## Eukaryotic translation initiation factor 5A (VIT_17s0000g06670) in Vitis vinifera [A5B605]

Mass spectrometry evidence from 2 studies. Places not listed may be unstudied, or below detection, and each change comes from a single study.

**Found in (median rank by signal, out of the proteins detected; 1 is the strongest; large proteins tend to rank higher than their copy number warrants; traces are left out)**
leaf petiole (Vitis vinifera with Grapevine red blotch virus) | no. 210 of 4000 (1 study)
leaf petiole | no. 260 of 3900 (1 study)
young leaf (Vitis vinifera with Grapevine red blotch virus) | no. 380 of 2400 (1 study)
young leaf | no. 400 of 2400 (1 study)
berry mesocarp | no. 410 of 1400 (1 study)
leaf (Vitis vinifera with Grapevine red blotch virus) | no. 710 of 3000 (1 study)
leaf | no. 740 of 2900 (1 study)